Fructose-bisphosphate aldolase (LOC100272913), Zea mays

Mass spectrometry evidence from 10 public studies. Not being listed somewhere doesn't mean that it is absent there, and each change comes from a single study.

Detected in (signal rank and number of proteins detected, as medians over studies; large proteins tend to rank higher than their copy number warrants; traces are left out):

• root (Zea mays with Herbaspirillum seropedicae) — no. 1 of 1000 (1 study)
• callus — no. 30 of 1400 (1 study)
• embryo — no. 45 of 1700 (1 study)
• root — no. 120 of 1000 (5 studies, 7 to 190)
• leaf (Zea mays with Bipolaris maydis) — no. 160 of 680 (1 study)
• leaf — no. 350 of 1500 (3 studies, 150 to 720)

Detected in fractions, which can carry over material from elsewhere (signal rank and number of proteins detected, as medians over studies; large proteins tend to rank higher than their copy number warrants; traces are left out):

• root, soluble fraction — no. 2 of 1100 (1 study)